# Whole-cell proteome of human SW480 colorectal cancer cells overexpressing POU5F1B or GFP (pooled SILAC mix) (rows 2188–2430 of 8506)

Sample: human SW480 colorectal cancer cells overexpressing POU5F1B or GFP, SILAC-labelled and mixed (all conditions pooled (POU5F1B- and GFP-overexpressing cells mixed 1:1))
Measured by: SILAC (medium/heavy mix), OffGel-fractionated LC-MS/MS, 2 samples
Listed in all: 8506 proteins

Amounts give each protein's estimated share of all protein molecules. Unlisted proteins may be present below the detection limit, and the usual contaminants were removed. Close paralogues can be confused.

Symbol,Abundance (ppm)
RTCA,70
ARFGAP2,70
NOL7,70
CPT2,70
TBCE,70
DYNC1LI2,70
CHCHD1,70
MRPS18C,70
ACIN1,70
RRP7A,70
FUNDC2,70
DCXR,69
NUP58,69
DCAF13,69
SMARCB1,69
MISP,69
RFC5,69
DOHH,69
EXOSC10,69
UNC45A,69
STT3B,69
SRSF5,69
STX4,69
HSPA4L,69
MRPL20,69
NDUFA9,69
ACO1,69
TMA16,69
TMEM126A,69
NLE1,69
GNA11,69
PPP2R1B,69
FUCA1,69
NOP9,69
NDUFA8,68
NIT1,68
RAB5B,68
FERMT2,68
PDS5B,68
HSPA2,68
EXOC5,68
FOXK1,68
PPP4R3A,68
NUP133,68
HAGH,68
MRPS18B,68
CD47,68
NFS1,68
ASF1B,68
PDP1,68
NHLRC2,68
NUB1,68
KDM1A,68
RLIG1,67
PPP1CC,67
NUP210,67
SRPK1,67
WDR43,67
EHHADH,67
PDIA5,67
DNAAF5,67
HEATR1,67
STAM,67
PPP3R1,67
MAPKAPK3,67
SPTLC2,67
ARMCX3,67
TMEM109,67
CWC15,67
LSM12,67
CARS2,67
ALG1,67
CST1,67
CDC73,67
MRPL38,67
FAH,67
HIGD2A,67
STXBP2,67
BPNT1,67
XRCC4,67
RRP8,67
EFNB1,67
NDUFB5,67
THUMPD1,66
ATP6AP2,66
PSMG2,66
REXO4,66
YARS2,66
MRPL11,66
MRPL4,66
ARFIP1,66
MRPS33,66
GHITM,66
CIAO2A,66
EIF2B4,66
SYMPK,66
NEBL,66
PARN,66
NCOA5,66
PTPN12,66
TSTD1,66
MYO1B,66
HSPA14,66
MCCC1,66
PRIM1,66
RIC8A,65
LPCAT3,65
NKRF,65
LARP4,65
HDGFL3,65
ARHGEF7,65
SRP19,65
ARG2,65
DPYSL5,65
DDAH2,65
CNOT3,65
SART3,65
ARL2,65
UPP1,65
NOC4L,65
SRPK2,65
CST7,65
NDUFS8,65
ITPK1,65
EPB41L2,65
PPWD1,65
STX5,65
STEEP1,64
ACY1,64
NUP214,64
PPL,64
RPP40,64
CTBP1,64
PAPSS1,64
PRPF38A,64
GINS4,64
MMGT1,64
SAP30BP,64
MAP2K2,64
YTHDF1,64
OSGEP,64
LYPLA1,64
ARHGEF1,63
MTX1,63
TMEM263,63
CNBP,63
RNF114,63
GM2A,63
CD2AP,63
OGFR,63
RPS6KA3,63
STRA6,63
NUCB2,63
THOC2,63
GTPBP10,63
FHL2,63
NDUFA7,63
TMEM214,63
CLIP1,63
NIPSNAP3A,63
OGA,63
AP3D1,63
METTL1,63
NUP160,63
PPM1B,62
CHMP1B,62
CCS,62
GAPVD1,62
ALDH16A1,62
MRPL48,62
DHRS11,62
BABAM2,62
BROX,62
FTO,62
EGFR,62
RNMT,62
WTAP,62
CHEK1,62
EXOSC7,62
PDXDC1,62
TUBGCP2,62
ME2,62
NDUFV3,62
ANKHD1,62
NAPRT,62
STK4,62
MEPCE,62
DDX23,61
NLN,61
MPC2,61
RAB22A,61
MTCH1,61
GALM,61
SEC24C,61
RELA,61
LAMTOR2,61
CPPED1,61
TMEM97,61
NUP88,61
SETD3,61
UBE3A,61
UBP1,61
MRPL49,61
FNTA,61
PWP1,61
NDUFAB1,61
ITGB5,61
LSS,61
YIF1A,61
APIP,61
MORF4L2,61
ACSF2,61
MT-CO3,61
TBCD,61
PPP1R12A,60
DOCK9,60
LRWD1,60
GIT1,60
USP9X,60
POLR2C,60
ACTR1B,60
NPEPL1,60
TRIM16,60
RBM27,60
FAM32A,60
STK38L,60
MRPL22,60
NIPSNAP1,60
ACOX1,60
RAB5A,60
AIF1L,60
ADD3,59
POLR2A,59
PPIE,59
PPM1F,59
CORO1A,59
SLC5A3,59
BCL2L15,59
BCL2L1,59
TMED1,59
AK6,59
ASL,59
GSK3A,59